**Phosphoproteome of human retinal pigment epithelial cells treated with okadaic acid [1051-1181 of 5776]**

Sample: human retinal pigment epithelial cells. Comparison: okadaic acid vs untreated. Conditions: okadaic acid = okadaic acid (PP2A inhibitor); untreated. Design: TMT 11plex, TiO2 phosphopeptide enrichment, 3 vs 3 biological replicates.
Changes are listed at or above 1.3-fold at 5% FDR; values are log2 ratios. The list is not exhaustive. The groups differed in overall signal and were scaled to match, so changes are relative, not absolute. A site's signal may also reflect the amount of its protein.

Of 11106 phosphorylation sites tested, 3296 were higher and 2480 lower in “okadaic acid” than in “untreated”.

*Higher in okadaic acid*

| gene | residue | protein id | protein name | log2 fold change | consistent replicates | q |
| --- | --- | --- | --- | --- | --- | --- |
| BAG3 | S195 | O95817 | BAG family molecular chaperone regulator 3 | +1.9 | 3/3 | 5e-06 |
| AHNAK2 | S2666 | Q8IVF2 | Protein AHNAK2 | +1.9 | 3/3 | 3e-05 |
| SAMHD1 | S10 | Q9Y3Z3 | Deoxynucleoside triphosphate triphosphohydrolase SAMHD1 | +1.8 | 3/3 | 3e-06 |
| PPP1R12C | S509 | Q9BZL4 | Protein phosphatase 1 regulatory subunit 12C | +1.8 | 3/3 | 6e-06 |
| GTF2I | S722 | P78347 | General transcription factor II-I | +1.8 | 3/3 | 5e-06 |
| RNF114 | S129 | Q9Y508 | E3 ubiquitin-protein ligase RNF114 | +1.8 | 3/3 | 1e-05 |
| MYLK | S848 | Q15746 | Myosin light chain kinase, smooth muscle | +1.8 | 3/3 | 2e-05 |
| ANAPC1 | S343 | Q9H1A4 | Anaphase-promoting complex subunit 1 | +1.8 | 3/3 | 2e-06 |
| CD2AP | S224 | Q9Y5K6 | CD2-associated protein | +1.8 | 3/3 | 0.0002 |
| ARFGEF2 | S1015 | Q9Y6D5 | Brefeldin A-inhibited guanine nucleotide-exchange protein 2 | +1.8 | 3/3 | 2e-05 |
| CALD1 | T521 | Q05682 | Caldesmon | +1.8 | 3/3 | 2e-06 |
| RRBP1 | T191 | Q9P2E9 | Ribosome-binding protein 1 | +1.8 | 3/3 | 3e-05 |
| AHNAK2 | S4593 | Q8IVF2 | Protein AHNAK2 | +1.8 | 3/3 | 1e-05 |
| CLTA | S105 | P09496 | Clathrin light chain A | +1.8 | 3/3 | 1e-06 |
| TRAFD1 | S409 | O14545 | TRAF-type zinc finger domain-containing protein 1 | +1.8 | 3/3 | 0.0002 |
| MIA3 | S1553 | Q5JRA6 | Transport and Golgi organization protein 1 homolog | +1.8 | 3/3 | 1e-05 |
| SEC23IP | S737 | Q9Y6Y8 | SEC23-interacting protein | +1.8 | 3/3 | 4e-06 |
| ARHGDIA | S24 | P52565 | Rho GDP-dissociation inhibitor 1 | +1.8 | 3/3 | 1e-05 |
| U2SURP | S244 | O15042 | U2 snRNP-associated SURP motif-containing protein | +1.8 | 3/3 | 5e-06 |
| ZC3H14 | S132 | Q6PJT7 | Zinc finger CCCH domain-containing protein 14 | +1.8 | 3/3 | 1e-05 |
| EIF4B | T195 | P23588 | Eukaryotic translation initiation factor 4B | +1.8 | 3/3 | 6e-06 |
| BCL2L13 | S420 | Q9BXK5 | Bcl-2-like protein 13 | +1.8 | 3/3 | 1e-06 |
| AHNAK2 | S4168 | Q8IVF2 | Protein AHNAK2 | +1.8 | 3/3 | 1e-05 |
| SEPTIN8 | S321 | Q92599 | Septin-8 | +1.8 | 3/3 | 2e-05 |
| LBR | S182 | Q14739 | Delta(14)-sterol reductase LBR | +1.8 | 3/3 | 0.0001 |
| TMPO | S442 | P42166 | Lamina-associated polypeptide 2, isoform alpha | +1.8 | 3/3 | 3e-05 |
| ATG9A | S755 | Q7Z3C6 | Autophagy-related protein 9A | +1.8 | 3/3 | 2e-06 |
| RAB11FIP5 | S588 | Q9BXF6 | Rab11 family-interacting protein 5 | +1.8 | 3/3 | 2e-05 |
| AHNAK | S295 | Q09666 | Neuroblast differentiation-associated protein AHNAK | +1.8 | 3/3 | 2e-05 |
| NUFIP2 | S592 | Q7Z417 | FMR1-interacting protein NUFIP2 | +1.8 | 3/3 | 6e-06 |
| SF3B2 | S346 | Q13435 | Splicing factor 3B subunit 2 | +1.8 | 3/3 | 9e-07 |
| REPS2/REPS1 | S631 | Q8NFH8 | RalBP1-associated Eps domain-containing protein 2 | +1.8 | 3/3 | 1e-05 |
| CLASP1 | S1232 | Q7Z460 | CLIP-associating protein 1 | +1.8 | 3/3 | 2e-06 |
| EIF4H | S150 | Q15056 | Eukaryotic translation initiation factor 4H | +1.8 | 3/3 | 3e-06 |
| NCK1 | S96 | P16333 | SH2/SH3 adapter protein NCK1 | +1.8 | 3/3 | 5e-06 |
| AHNAK2 | S1112 | Q8IVF2 | Protein AHNAK2 | +1.8 | 3/3 | 1e-06 |
| PTPN12 | T569 and/or S588 | Q05209 | Tyrosine-protein phosphatase non-receptor type 12 | +1.8 | 3/3 | 1e-05 |
| AHNAK | S570 | Q09666 | Neuroblast differentiation-associated protein AHNAK | +1.8 | 3/3 | 5e-05 |
| AHNAK | S1344 | Q09666 | Neuroblast differentiation-associated protein AHNAK | +1.8 | 3/3 | 4e-06 |
| FHL2 | S238 | Q14192 | Four and a half LIM domains protein 2 | +1.8 | 3/3 | 0.0007 |
| EIF4G2 | S17 | P78344 | Eukaryotic translation initiation factor 4 gamma 2 | +1.8 | 3/3 | 8e-06 |
| MTMR14 | S624 | Q8NCE2 | Phosphatidylinositol-3,5-bisphosphate 3-phosphatase MTMR14 | +1.8 | 3/3 | 0.0001 |
| CDK16 | S65 | Q00536 | Cyclin-dependent kinase 16 | +1.8 | 3/3 | 1e-05 |
| PDZD8 | S517 and/or S521 | Q8NEN9 | PDZ domain-containing protein 8 | +1.8 | 3/3 | 2e-05 |
| MKI67 | S1118 | P46013 | Proliferation marker protein Ki-67 | +1.8 | 3/3 | 3e-06 |
| LARP1 | S1089 | Q6PKG0 | La-related protein 1 | +1.8 | 3/3 | 3e-06 |
| EPHA2 | S892 | P29317 | Ephrin type-A receptor 2 | +1.8 | 3/3 | 2e-06 |
| SSRP1 | S657 | Q08945 | FACT complex subunit SSRP1 | +1.8 | 3/3 | 9e-07 |
| MPRIP | S269 | Q6WCQ1 | Myosin phosphatase Rho-interacting protein | +1.8 | 3/3 | 3e-06 |
| MTA2 | S587 | O94776 | Metastasis-associated protein MTA2 | +1.8 | 3/3 | 3e-06 |
| SEPTIN7 | S423 | Q16181 | Septin-7 | +1.8 | 3/3 | 2e-06 |
| TAF15 | S432 | Q92804 | TATA-binding protein-associated factor 2N | +1.8 | 3/3 | 3e-05 |
| TMCO1 | S111 | Q9UM00 | Calcium load-activated calcium channel | +1.8 | 3/3 | 1e-05 |
| EIF6 | S239 | P56537 | Eukaryotic translation initiation factor 6 | +1.8 | 3/3 | 2e-06 |
| SPAG9 | T217 | O60271 | C-Jun-amino-terminal kinase-interacting protein 4 | +1.8 | 3/3 | 2e-06 |
| AKAP13 | T1149 | Q12802 | A-kinase anchor protein 13 | +1.8 | 3/3 | 3e-06 |
| PRRC2C | T2673 | Q9Y520 | Protein PRRC2C | +1.8 | 3/3 | 2e-06 |
| MICAL2 | S696 | O94851 | [F-actin]-monooxygenase MICAL2 | +1.8 | 3/3 | 1e-06 |
| EZR | T332 | P15311 | Ezrin | +1.8 | 3/3 | 4e-06 |
| MTDH | S494 | Q86UE4 | Protein LYRIC | +1.8 | 3/3 | 2e-06 |
| PDZD8 | S1106 | Q8NEN9 | PDZ domain-containing protein 8 | +1.8 | 3/3 | 3e-05 |
| DPYSL2 | S518 | Q16555 | Dihydropyrimidinase-related protein 2 | +1.8 | 3/3 | 6e-06 |
| EPHA2 | T771 | P29317 | Ephrin type-A receptor 2 | +1.8 | 3/3 | 5e-06 |
| PPFIBP1 | S460 | Q86W92 | Liprin-beta-1 | +1.8 | 3/3 | 2e-05 |
| TNKS1BP1 | S1008 | Q9C0C2 | 182 kDa tankyrase-1-binding protein | +1.8 | 3/3 | 1e-05 |
| GIPC1 | S258 | O14908 | PDZ domain-containing protein GIPC1 | +1.8 | 3/3 | 1e-05 |

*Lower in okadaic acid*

| gene name | residue | protein id | description | log2 fold change | consistent replicates | q |
| --- | --- | --- | --- | --- | --- | --- |
| DDX21 | S71 | Q9NR30 | Nucleolar RNA helicase 2 | -0.7 | 3/3 | 9e-05 |
| PRKAR2A | S99 | P13861 | cAMP-dependent protein kinase type II-alpha regulatory subunit | -0.7 | 3/3 | 0.001 |
| KLF3 | S250 | P57682 | Krueppel-like factor 3 | -0.7 | 3/3 | 0.04 |
| UBE2O | S115 | Q9C0C9 | (E3-independent) E2 ubiquitin-conjugating enzyme | -0.7 | 3/3 | 0.02 |
| RAB1A | T195 | P62820 | Ras-related protein Rab-1A | -0.7 | 3/3 | 7e-05 |
| FOXC2 | T280 | Q99958 | Forkhead box protein C2 | -0.7 | 3/3 | 8e-05 |
| SEC62 | T375 | Q99442 | Translocation protein SEC62 | -0.7 | 3/3 | 0.002 |
| SMARCAD1 | S124 | Q9H4L7 | SWI/SNF-related matrix-associated actin-dependent regulator of chromatin subfamily A containing DEAD/H box 1 | -0.7 | 3/3 | 0.0005 |
| NMT2 | S38 | O60551 | Glycylpeptide N-tetradecanoyltransferase 2 | -0.7 | 3/3 | 7e-05 |
| STK11IP | S387 | Q8N1F8 | Serine/threonine-protein kinase 11-interacting protein | -0.7 | 3/3 | 0.0002 |
| H1-10 | S31 | Q92522 | Histone H1.10 | -0.7 | 3/3 | 5e-05 |
| CDK13 | S439 | Q14004 | Cyclin-dependent kinase 13 | -0.7 | 3/3 | 0.002 |
| MCM4 | S120 | P33991 | DNA replication licensing factor MCM4 | -0.7 | 3/3 | 0.005 |
| ABCC1 | S930 | P33527 | Multidrug resistance-associated protein 1 | -0.7 | 3/3 | 0.001 |
| PHRF1 | S1371 | Q9P1Y6 | PHD and RING finger domain-containing protein 1 | -0.7 | 3/3 | 0.0002 |
| MKI67 | T1775 | P46013 | Proliferation marker protein Ki-67 | -0.7 | 3/3 | 0.01 |
| ZBTB38 | S309 | Q8NAP3 | Zinc finger and BTB domain-containing protein 38 | -0.7 | 3/3 | 0.002 |
| CCNY | S326 | Q8ND76 | Cyclin-Y | -0.7 | 3/3 | 0.0002 |
| ABLIM3 | S373 | O94929 | Actin-binding LIM protein 3 | -0.7 | 3/3 | 8e-05 |
| FLCN | S62 | Q8NFG4 | Folliculin | -0.7 | 3/3 | 0.0001 |
| POM121C/POM121 | S2 | A8CG34 | Nuclear envelope pore membrane protein POM 121C | -0.7 | 3/3 | 0.0001 |
| WASHC2A | S539 | Q641Q2 | WASH complex subunit 2A | -0.7 | 3/3 | 0.009 |
| ZNF148 | S665 | Q9UQR1 | Zinc finger protein 148 | -0.7 | 3/3 | 0.001 |
| GLYR1 | S158 | Q49A26 | Cytokine-like nuclear factor N-PAC | -0.7 | 3/3 | 0.0008 |
| NUFIP2 | S212 | Q7Z417 | FMR1-interacting protein NUFIP2 | -0.7 | 3/3 | 0.0002 |
| MPZL1 | Y263 | O95297 | Myelin protein zero-like protein 1 | -0.7 | 3/3 | 0.001 |
| SPTBN1 | S2169 | Q01082 | Spectrin beta chain, non-erythrocytic 1 | -0.7 | 3/3 | 0.0004 |
| MAST2 | S92 | Q6P0Q8 | Microtubule-associated serine/threonine-protein kinase 2 | -0.7 | 3/3 | 0.0005 |
| ITPRID2 | S270 | P28290 | Protein ITPRID2 | -0.7 | 3/3 | 0.002 |
| ZHX1 | S47 and/or S48 | Q9UKY1 | Zinc fingers and homeoboxes protein 1 | -0.7 | 3/3 | 0.001 |
| GIT1 | S592 | Q9Y2X7 | ARF GTPase-activating protein GIT1 | -0.7 | 3/3 | 0.0006 |
| FN1 | S2475 | P02751 | Fibronectin | -0.7 | 3/3 | 0.03 |
| TNKS1BP1 | S1554 | Q9C0C2 | 182 kDa tankyrase-1-binding protein | -0.7 | 3/3 | 6e-05 |
| LMNB1/LMNB2 | S393 | P20700 | Lamin-B1 | -0.7 | 3/3 | 0.001 |
| MRC2 | S1456 | Q9UBG0 | C-type mannose receptor 2 | -0.7 | 3/3 | 0.0007 |
| CEP131 | S89 | Q9UPN4 | Centrosomal protein of 131 kDa | -0.7 | 3/3 | 0.005 |
| ZC3H13 | S198 | Q5T200 | Zinc finger CCCH domain-containing protein 13 | -0.7 | 3/3 | 0.0003 |
| CTPS2 | S568 and/or S571 | Q9NRF8 | CTP synthase 2 | -0.7 | 3/3 | 0.002 |
| MATR3 | S2 | P43243 | Matrin-3 | -0.7 | 3/3 | 0.008 |
| BCR | S122 | P11274 | Breakpoint cluster region protein | -0.7 | 3/3 | 0.0002 |
| CAP1 | S34 | Q01518 | Adenylyl cyclase-associated protein 1 | -0.7 | 3/3 | 0.0003 |
| WASHC2A/WASHC2C | S728 | Q641Q2 | WASH complex subunit 2A | -0.7 | 3/3 | 0.0004 |
| MDC1 | S453 | Q14676 | Mediator of DNA damage checkpoint protein 1 | -0.7 | 3/3 | 0.0003 |
| LIMA1 | S362 | Q9UHB6 | LIM domain and actin-binding protein 1 | -0.7 | 3/3 | 0.0003 |
| PHF8 | S857 | Q9UPP1 | Histone lysine demethylase PHF8 | -0.7 | 3/3 | 0.0007 |
| MED1 | S1447 | Q15648 | Mediator of RNA polymerase II transcription subunit 1 | -0.7 | 3/3 | 0.0007 |
| NKAP | S9 | Q8N5F7 | NF-kappa-B-activating protein | -0.7 | 3/3 | 0.0005 |
| UNC13B | S176 | O14795 | Protein unc-13 homolog B | -0.7 | 3/3 | 0.001 |
| CHAF1A | T770 | Q13111 | Chromatin assembly factor 1 subunit A | -0.7 | 3/3 | 0.003 |
| DCP1B | S275 | Q8IZD4 | mRNA-decapping enzyme 1B | -0.7 | 3/3 | 0.0002 |
| LEO1 | S140 | Q8WVC0 | RNA polymerase-associated protein LEO1 | -0.7 | 3/3 | 0.0007 |
| RAI14 | S281 | Q9P0K7 | Ankycorbin | -0.7 | 3/3 | 0.0004 |
| SYNE1 | S8727 | Q8NF91 | Nesprin-1 | -0.7 | 3/3 | 0.001 |
| GATAD2A | S114 | Q86YP4 | Transcriptional repressor p66-alpha | -0.7 | 3/3 | 0.002 |
| MAP1A | T616 | P78559 | Microtubule-associated protein 1A | -0.7 | 3/3 | 6e-05 |
| FTSJ3 | S335 and/or S336 | Q8IY81 | pre-rRNA 2'-O-ribose RNA methyltransferase FTSJ3 | -0.7 | 3/3 | 6e-05 |
| MAST4 | S1467 | O15021 | Microtubule-associated serine/threonine-protein kinase 4 | -0.7 | 3/3 | 0.0001 |
| PACS1 | S534 | Q6VY07 | Phosphofurin acidic cluster sorting protein 1 | -0.7 | 3/3 | 0.0007 |
| TCOF1 | T1270 | Q13428 | Treacle protein | -0.7 | 3/3 | 0.003 |
| RRBP1 | S135 | Q9P2E9 | Ribosome-binding protein 1 | -0.7 | 3/3 | 0.001 |
| CD2BP2 | S49 | O95400 | CD2 antigen cytoplasmic tail-binding protein 2 | -0.7 | 3/3 | 0.0001 |
| SRRM2 | S1762 and/or S1764 | Q9UQ35 | Serine/arginine repetitive matrix protein 2 | -0.7 | 3/3 | 0.003 |
| PPHLN1 | S205 | Q8NEY8 | Periphilin-1 | -0.7 | 3/3 | 8e-05 |
| DDX23 | S39 | Q9BUQ8 | Probable ATP-dependent RNA helicase DDX23 | -0.7 | 3/3 | 0.0002 |
| HSPH1 | S809 | Q92598 | Heat shock protein 105 kDa | -0.7 | 3/3 | 0.0001 |